Vps36 Vacuolar protein-sorting-associated protein 36, Mus musculus

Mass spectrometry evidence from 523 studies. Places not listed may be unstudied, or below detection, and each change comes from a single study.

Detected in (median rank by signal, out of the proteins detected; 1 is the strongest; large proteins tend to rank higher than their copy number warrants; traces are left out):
- pluripotent stem cells  #980 of 7000 (1 study)
- mammary tumor cells  #620 of 2700 (1 study)
- naive CD4+ T cells  #820 of 4200 (2 studies, 620 to 1000)
- activated CD4+ T cells  #940 of 4600 (2 studies, 700 to 1200)
- peripheral nerve  #780 of 2900 (1 study)
- intestinal crypts  #960 of 4100 (1 study)
- macrophages  #1200 of 5500 (2 studies, 470 to 2000)
- glomeruli  #1600 of 9700 (1 study)
- natural killer cells  #1100 of 4600 (2 studies, 980 to 1200)
- lung fibroblasts  #1500 of 7100 (1 study)
- pancreas  #1500 of 7000 (3 studies, 1300 to 1700)
- induced regulatory T cells  #1100 of 3800 (1 study)
- MutuDC cells  #1400 of 6400 (1 study)
- NSC-34 cells  #1500 of 6300 (1 study)
- type II pneumocytes  #740 of 1600 (1 study)
- inhibitory forebrain neurons  #1100 of 3800 (1 study)
- MH22a cells  #1500 of 6300 (1 study)
- kidney glomerulus  #1800 of 8800 (1 study)
- T-cell blasts  #1200 of 4100 (1 study)
- bone marrow inflammatory monocytes  #1600 of 6700 (1 study)
- B16 cells  #1500 of 5600 (1 study)
- oocytes  #1400 of 4700 (2 studies, 1300 to 1400)
- spinal cord macrophages  #1800 of 8400 (1 study)
- cardiomyocytes  #1500 of 5800 (2 studies, 770 to 2300)
- CD4+ T cells  #1700 of 7100 (7 studies, 1100 to 2400)
- bone marrow neutrophils  #1300 of 4000 (3 studies, 1100 to 1800)
- LLC cells  #1500 of 5500 (1 study)
- marginal zone B cells  #1400 of 4900 (1 study)
- splenic marginal zone B cells  #1400 of 4900 (1 study)
- diaphragm  #1600 of 6100 (1 study)
- B16-F10 cells  #1800 of 7400 (1 study)
- cortical astrocytes  #1700 of 6500 (1 study)
- B cells  #1700 of 6800 (2 studies, 1400 to 2000)
- C2C12 cells  #1600 of 6100 (2 studies)
- heart left ventricle  #1500 of 5000 (3 studies, 1200 to 1800)
- nucleus pulposus  #1400 of 4300 (1 study)
- pancreatic cancer organoids  #1500 of 5100 (1 study)
- gastruloids  #1500 of 5000 (1 study)
- right atrium  #1600 of 5500 (2 studies, 1400 to 1800)
- activated B cells  #1900 of 7800 (2 studies, 1700 to 2100)
- cytotoxic T cells  #1800 of 6600 (5 studies, 1700 to 2400)
- mast cells  #1800 of 6600 (1 study)
- right ventricle  #1500 of 4900 (3 studies, 1300 to 2600)
- N9 microglia  #1700 of 6300 (1 study)
- lymph node T cells  #1800 of 7000 (1 study)
- gonadal adipose tissue  #1800 of 6400 (1 study)
- left atrium  #1600 of 5300 (2 studies, 1300 to 1900)
- muscle-tendon junction  #1300 of 3400 (1 study)
- left ventricle  #1600 of 4800 (5 studies, 1200 to 2600)
- embryo head  #1900 of 7400 (1 study)
- liver sinusoidal endothelial cells  #1800 of 6500 (1 study)
- CD8+ T cells  #1800 of 6500 (14 studies, middle half 1500 to 2100)
- tenocytes  #1800 of 6200 (1 study)
- blood progenitor cells  #2100 of 8300 (1 study)
- peritoneal mast cells  #1600 of 4700 (1 study)
- lung neutrophils  #1500 of 4000 (2 studies, 1300 to 1600)
- Hoxb8-derived macrophages  #1700 of 5100 (2 studies, 1400 to 1900)
- hepatocytes  #1600 of 4900 (4 studies, 1200 to 3700)
- tibialis anterior muscle  #1000 of 1900 (1 study)
- Hepa 1-6 cells  #2100 of 7800 (1 study)
- T cells  #1800 of 6100 (3 studies, 1500 to 2700)
- posterior presomitic mesoderm  #2000 of 7400 (1 study)
- hematopoietic progenitor cells  #1900 of 6600 (1 study)
- bone marrow-derived macrophages  #1900 of 6100 (9 studies, middle half 1800 to 2200)
- Th17 cells  #1600 of 4600 (2 studies, 1300 to 1900)
- Th2 cells  #2000 of 7200 (2 studies, 1600 to 2400)
- spleen B cells  #1800 of 5900 (2 studies, 1800 to 1900)
- activated splenocytes  #1700 of 5000 (1 study)
- somites  #2100 of 7500 (1 study)
- hippocampal neurons  #2100 of 7300 (2 studies, 1500 to 2600)
- Paneth cells  #1600 of 4600 (1 study)
- large intestine  #2100 of 7300 (1 study)
- CLU177 cells  #1600 of 4100 (1 study)
- spermatocytes  #2100 of 7000 (1 study)
- γδT17 cells  #1900 of 6100 (1 study)
- activated T cells  #1200 of 2300 (1 study)
- Paneth cells (Mus musculus with Salmonella enterica)  #1700 of 4600 (1 study)
- pancreatic epithelial cells  #1800 of 5400 (1 study)
- anterior presomitic mesoderm  #2200 of 7500 (1 study)
- naive CD8+ T cells  #1700 of 4700 (2 studies, 1700 to 1800)
- epididymal white adipose tissue  #1900 of 5500 (4 studies, 1800 to 3300)
- cortex  #2100 of 6700 (1 study)
- leukemia stem cells  #2000 of 6100 (2 studies, 1400 to 2500)
- cultured microglia  #2100 of 7000 (1 study)
- soleus muscle  #1800 of 4900 (4 studies, 1600 to 2300)
- preosteoclasts  #1900 of 5600 (1 study)
- bone marrow monocytes  #1600 of 4100 (1 study)
- reticulocytes  #1200 of 2000 (1 study)
- skin  #1900 of 5500 (2 studies, 1100 to 2700)
- NIH-3T3 cells  #1800 of 4900 (5 studies, 1000 to 2000)
- cerebellum  #2000 of 6000 (7 studies, 1300 to 3200)
- spleen T cells  #1500 of 3300 (1 study)
- kidney tubules  #2000 of 6100 (2 studies, 1900 to 2100)
- lens fiber cells  #1300 of 2300 (1 study)
- podocytes  #2000 of 5500 (2 studies, 1900 to 2000)
- gonadal white adipocytes  #2300 of 7600 (1 study)
- paw skin  #2200 of 6900 (2 studies, 2100 to 2300)
- neural stem cells  #2100 of 6200 (2 studies, 1500 to 2700)
- bEnd.3 cells  #2000 of 5300 (2 studies, 1900 to 2000)
- cortical neurons (Mus musculus with West Nile virus)  #1900 of 4800 (1 study)
- thymus  #2400 of 7800 (3 studies, 2000 to 2600)
- cultured hippocampal neurons  #1800 of 4400 (1 study)
- blood basophils  #1600 of 3700 (1 study)
- subcutaneous white adipose tissue  #2100 of 6100 (3 studies, 1900 to 2200)
- colon (Mus musculus with Citrobacter rodentium)  #1900 of 4700 (1 study)
- bone marrow  #2400 of 7600 (2 studies, 2100 to 2600)
- peritoneal exudate cells  #1900 of 4700 (1 study)
- visceral adipose tissue  #2200 of 6300 (2 studies, 1900 to 2400)
- blood myeloid cells  #2200 of 6000 (1 study)
- midbrain  #2000 of 5100 (1 study)
- subcutaneous adipose tissue  #2200 of 6200 (2 studies, 2000 to 2400)
- microglia  #2200 of 6100 (8 studies, middle half 2000 to 2500)
- colon epithelial cells  #2300 of 6800 (3 studies, 1900 to 3000)
- head  #2100 of 5800 (1 study)
- forebrain  #2400 of 7600 (1 study)
- sciatic nerve  #2300 of 6400 (5 studies, 58 to 2400)
- synovial fluid cells  #1600 of 3100 (1 study)
- thoracic aorta  #2500 of 7900 (1 study)
- embryonic stem cells  #2000 of 5000 (24 studies, middle half 1900 to 2400)
- stomach  #2500 of 7700 (3 studies, 1900 to 2900)
- neuroblastoma tumor  #2600 of 8200 (2 studies, 1100 to 4100)
- lung  #2200 of 5800 (17 studies, middle half 1900 to 2700)
- bone marrow pro/pre-B cells  #1900 of 4200 (1 study)
- dorsal root ganglion macrophages  #1200 of 1900 (1 study)
- calvarial osteoblasts  #2000 of 4800 (1 study)
- spleen  #2300 of 6600 (11 studies, middle half 1900 to 2600)
- skeletal muscle  #1800 of 3800 (9 studies, middle half 1700 to 2500)
- fibroblasts  #2600 of 7900 (1 study)
- gastric epithelial cells  #1900 of 4400 (1 study)
- liver  #2100 of 5300 (66 studies, middle half 1800 to 2500)
- intestinal epithelial cells  #2500 of 7300 (1 study)
- ML-1 cells  #2500 of 7000 (1 study)
- Ba/F3 cells  #2100 of 4900 (3 studies, 1900 to 2300)
- small intestine  #2300 of 6000 (2 studies, 2000 to 2600)
- neural retina  #2400 of 6200 (2 studies, 2000 to 2700)
- cortical neurons  #2300 of 5800 (6 studies, 1700 to 3200)
- mIMCD-3 cells  #2100 of 5100 (2 studies, 1700 to 2500)
- immortalized bone marrow-derived macrophages  #2200 of 5400 (2 studies, 1700 to 2700)
- AML12 cells  #2300 of 5800 (2 studies)
- thalamus  #2800 of 8800 (1 study)
- heart  #2000 of 4400 (20 studies, middle half 1700 to 2400)
- Neuro-2a cells  #2600 of 7200 (2 studies, 2200 to 3000)
- gastrocnemius muscle  #1800 of 3400 (5 studies, 970 to 2000)
- primary neurons  #2900 of 9200 (1 study)
- intestine  #2700 of 7600 (3 studies, 1800 to 3100)
- AML cells  #2300 of 5600 (1 study)
- quadriceps muscle  #1700 of 3100 (3 studies, 1200 to 1800)
- bone marrow-derived dendritic cells (Mus musculus with Murine coronavirus)  #1600 of 2600 (1 study)
- kidney  #2400 of 5800 (20 studies, middle half 2000 to 2700)
- embryonic fibroblasts  #2500 of 6400 (19 studies, middle half 2200 to 2900)
- glomerulus  #2000 of 4200 (5 studies, 1500 to 2700)
- C2C12 myotubes  #1900 of 3700 (2 studies, 1400 to 2400)
- adipose tissue  #2600 of 6500 (1 study)
- NCU10K cells  #1900 of 3600 (1 study)
- liver endothelial cells  #2000 of 4100 (1 study)
- intestinal organoids  #2300 of 5300 (2 studies, 1700 to 3000)
- retina  #2300 of 5400 (6 studies, 1600 to 3000)
- Hoxb8-FL cells  #1600 of 2600 (1 study)
- IMG microglial cells  #2800 of 7700 (2 studies, 2600 to 3100)
- iKras PDAC cells  #2300 of 5100 (1 study)
- pancreatic islets  #2800 of 7200 (4 studies, 2000 to 3000)
- immortalized macrophages  #2300 of 4900 (1 study)
- abscess interface (Mus musculus with Staphylococcus aureus)  #1500 of 2200 (1 study)
- RAW264.7 cells  #2400 of 5300 (3 studies, 1600 to 2600)
- round spermatids  #2600 of 6100 (2 studies, 2400 to 2700)
- skin fibroblasts  #2400 of 5400 (1 study)
- brain  #2500 of 5800 (33 studies, middle half 2300 to 2800)
- jejunum  #2900 of 7600 (2 studies, 2600 to 3100)
- glomerular endothelial cells  #2100 of 4000 (1 study)
- astrocytes  #2800 of 6800 (2 studies, 2200 to 3400)
- bone marrow-derived dendritic cells  #1700 of 2600 (1 study)
- tendon  #2000 of 3600 (1 study)
- corpus callosum  #2400 of 5100 (2 studies, 1600 to 3100)
- brain endothelial cells  #2300 of 4900 (4 studies, 1600 to 3400)
- cancer-associated fibroblasts  #2500 of 5500 (1 study)
- cortical thymic epithelial cells  #1800 of 2900 (1 study)
- splenic red pulp macrophages  #2700 of 6400 (1 study)
- submandibular gland  #2100 of 3900 (1 study)
- peritoneal macrophages  #2800 of 6800 (1 study)
- neocortex  #2500 of 5100 (1 study)
- CGR8 cells  #2700 of 6000 (1 study)
- LM3 cells  #2600 of 5800 (1 study)
- pericytes  #2500 of 5000 (1 study)
- colon  #2300 of 4400 (8 studies, middle half 2000 to 2800)
- BMA3.1A7 cells  #2600 of 5500 (1 study)
- striatum  #2700 of 6100 (6 studies, 1900 to 3800)
- reprogrammed hepatocytes  #2200 of 3800 (1 study)
- ovary  #3000 of 6900 (2 studies, 2800 to 3100)
- spermatogonia  #2800 of 5900 (2 studies, 2400 to 3200)
- prefrontal cortex  #2800 of 6200 (3 studies, 2400 to 3300)
- hippocampus  #2600 of 5300 (24 studies, middle half 2200 to 2900)
- small cell lung cancer cells  #2800 of 5700 (1 study)
- embryo  #2700 of 5400 (2 studies, 2100 to 3200)
- brown adipose tissue  #2700 of 5300 (6 studies, 1700 to 3100)
- sublingual gland  #2300 of 3900 (1 study)
- cardiac outflow tract  #2900 of 6200 (1 study)
- primary myoblasts  #2900 of 6000 (1 study)
- colon epithelium (Mus musculus with Citrobacter rodentium)  #3000 of 6300 (1 study)
- aorta  #2500 of 4400 (3 studies, 2200 to 2800)
- pancreatic cancer cells  #3200 of 7100 (1 study)
- osteoclasts  #2200 of 3400 (1 study)
- forearm bone  #3000 of 6400 (1 study)
- distal colon  #2900 of 6000 (1 study)
- J774A.1 cells  #2900 of 5900 (1 study)
- cerebral cortex  #3100 of 6700 (8 studies, middle half 2900 to 3300)
- fetal liver HSPCs  #2400 of 3800 (1 study)
- mesangial cells  #2300 of 3500 (1 study)
- muscle  #2300 of 3500 (2 studies, 2200 to 2400)
- testis  #3300 of 7200 (5 studies, 1400 to 3400)
- lens  #2200 of 3200 (1 study)
- calvaria  #2600 of 4600 (1 study)
- Hoxb8-derived neutrophils  #2400 of 3900 (1 study)
- proximal colon  #3000 of 5900 (1 study)
- alveolar type 2 cells  #2400 of 3700 (1 study)
- spinal cord stem cell cultures  #2800 of 4900 (1 study)
- cortico-hippocampal neurons  #2400 of 3800 (1 study)
- mini-oocytes  #3100 of 6000 (1 study)
- ileum  #3100 of 6100 (1 study)
- lung tumor  #2800 of 5000 (2 studies, 2600 to 3000)
- spinal cord neural stem cells  #2900 of 5400 (1 study)
- GT1-7 cells  #2400 of 3700 (1 study)
- alveolar macrophages  #2500 of 4000 (1 study)
- hepatoma cells  #3700 of 8600 (1 study)
- cecum  #2600 of 4200 (1 study)
- BV-2 cells  #3200 of 6200 (3 studies, 2200 to 3700)
- pelvis  #3200 of 6100 (1 study)
- femur  #3300 of 6200 (1 study)
- dorsal root ganglion  #3700 of 7900 (3 studies, 3100 to 4000)
- retinal progenitor cells  #2900 of 4700 (1 study)
- cortical cultures (Mus musculus with Human alphaherpesvirus 1)  #2700 of 4100 (1 study)
- cortical cultures  #2800 of 4200 (1 study)
- nucleus accumbens  #3200 of 5400 (1 study)
- muscle stem cells  #3700 of 6900 (1 study)
- E0771 cells  #3600 of 6000 (1 study)
- Hoxb8 progenitor cells  #3200 of 4800 (1 study)
- hypothalamus  #4000 of 6300 (3 studies, 3800 to 4100)
- MIN6 cells  #5300 of 8300 (1 study)

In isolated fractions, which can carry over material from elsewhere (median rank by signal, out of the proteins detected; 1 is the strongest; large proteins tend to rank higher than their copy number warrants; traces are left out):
- B16-F10 cells, protein aggregates  #360 of 1400 (1 study)
- dermal microvascular endothelial cells, extracellular vesicles  #760 of 3300 (1 study)
- T-cell blasts, T-cell immunological synaptosomes  #830 of 3300 (1 study)
- heart left ventricle, soluble fraction  #1100 of 5500 (1 study)
- T-cell blasts, exosomes  #870 of 3100 (1 study)
- stem cells, chromatin  #1000 of 4300 (1 study)
- brain microvessels, microvascular fragments  #1600 of 9100 (1 study)
- bone marrow, cytoplasm  #1500 of 7300 (1 study)
- bone marrow neutrophils, neutrophil extracellular traps  #1200 of 4600 (1 study)
- cortical neuron neurites, neurites  #1300 of 4500 (1 study)
- liver, cytoplasm  #1600 of 6600 (1 study)
- hippocampus, cytosol  #1800 of 7800 (1 study)
- C2C12 cells, cytoplasm  #1700 of 6900 (1 study)
- bone marrow, membranes  #2100 of 8900 (1 study)
- embryonic stem cells, chromatin  #2000 of 7900 (1 study)
- cerebral cortex, cytosol  #2300 of 8200 (1 study)

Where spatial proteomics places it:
- cytosol  RAW264.7 cells
- cytoplasm  liver

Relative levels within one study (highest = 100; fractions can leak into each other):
- spleen 100, thymus 72, kidney 19
- fractions of neural stem cells: cytosol 100, whole 70, nucleus 20
- fractions of 4T1 cells: small extracellular vesicles 100, large extracellular vesicles 8, blebbisomes 3, 2800 g pellet 3, down to motile vesicles 3

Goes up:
- day 4 neutrophils vs day 0 progenitors, control cells [neutrophils differentiated from mouse Hoxb8 cells for 4 days vs mouse Hoxb8 cell-derived progenitors, before differentiation]: 1.7x (n=3)
- LPS (24 h) vs untreated, in wild type cells [immortalized adult-derived mouse microglial (IMG) cells]: 1.6x (n=3)
- differentiated enterocyte-like state (Wnt inhibition with IWP-2) vs crypt-like state (Wnt stimulation with CHIR99021) [mini-gut organoids grown from mouse Lgr5+ intestinal stem cells in Matrigel]: 1.7x (n=3)
- differentiated (Wnt inhibition, IWP-2) vs crypt-like (Wnt stimulation, CHIR99021) [mini-gut organoids grown in Matrigel from mouse Lgr5+ intestinal stem cells]: 1.7x (n=3)
- ethanol vs untreated, in Bbs4 knockout cells [mouse kidney medullary (KM) cells]: 3.4x (n=3)
- day 21 vs day 7 of osteogenic differentiation [matrix vesicles isolated from extracellular matrix of MC3T3-E1 mouse osteoblast cultures]: 1.3x (n=3)
- 4F mini-oocytes (day 21) vs in vivo fully grown oocytes [oocyte-like cells (mini-oocytes) induced in culture from mouse embryonic stem cells vs fully grown oocytes collected from ovaries of mice]: 3.1x (n=3)
- 8F mini-oocytes (day 21) vs in vivo fully grown oocytes [oocyte-like cells (mini-oocytes) induced in culture from mouse embryonic stem cells vs fully grown oocytes collected from ovaries of mice]: 3x (n=3)

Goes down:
- anti-CD40 + IL-4 (40 h) vs naive [B cells purified from lymph nodes of adult C57BL/6 mice]: 1.8x (n=3)
- anti-IgM + IL-4 (40 h) vs naive [B cells purified from lymph nodes of adult C57BL/6 mice]: 1.7x (n=3)
- wild-type C. rodentium-attached cells (6 dpi) vs uninfected [EpCAM+ colonic epithelial cells sorted from distal colon of C57BL/6 mice]: 1.4x (n=3)
- postnatal day 5 vs day 2 [oocytes isolated from mouse ovaries]: 1.8x (n=6)

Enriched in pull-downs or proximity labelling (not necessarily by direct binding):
- Advillin-Cre TurboID vs Cre-negative control, both given biotin water [streptavidin pull-downs from L3-L5 dorsal root ganglia of adult mice fed biotin water]: quantified only in TurboID neurons (n=8)

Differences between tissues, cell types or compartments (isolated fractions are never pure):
- MoVes vs small EVs [extracellular vesicles from mouse 4T1 breast cancer cells]: 35x lower (n=3)
- MoVes vs large EVs [extracellular vesicles from mouse 4T1 breast cancer cells]: 3.5x lower (n=3)
- kidney vs brain [Mus musculus]: 1.4x higher (n=2)
- liver vs brain [Mus musculus]: 1.3x higher (n=2)
- liver vs brain [Mus musculus]: 1.4x higher (n=2)
- nucleus vs whole cell input [mouse neural stem cells]: 3.5x lower (n=4)
- nucleus vs cytosol [mouse neural stem cells]: 5.1x lower (n=4)
- TIS vs parental cell lysate [Mus musculus T-cell blasts]: 2.5x higher (n=3)
- exosomes vs parental cell lysate [Mus musculus T-cell blasts]: 3.3x higher (n=3)
- TIS vs parental cell lysate [Mus musculus T-cell blasts]: 2.6x higher (n=3)
- exosomes vs parental cell lysate [Mus musculus T-cell blasts]: 2.2x higher (n=3)
- thymus vs spleen [Mus musculus]: 1.6x lower (n=3)